Title: ITPR2 Inositol 1,4,5-trisphosphate receptor in Sus scrofa [I3LPN5]

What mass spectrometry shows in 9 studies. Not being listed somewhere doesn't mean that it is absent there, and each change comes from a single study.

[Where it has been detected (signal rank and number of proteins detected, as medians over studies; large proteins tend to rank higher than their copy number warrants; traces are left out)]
granulosa cells: rank 220 of 3100 (1 study)
anterior pituitary cells: rank 320 of 6400 (1 study)
stomach fundus: rank 320 of 2400 (1 study)
endometrium: rank 2000 of 5100 (1 study)
cecum: rank 2300 of 3500 (1 study)
pancreatic ductal organoids: rank 3600 of 8300 (1 study)
pancreas: rank 3400 of 6900 (1 study)
lung: rank 2900 of 4600 (1 study)
liver: rank 3800 of 5600 (1 study)
lung: rank 4000 of 6100 (1 study)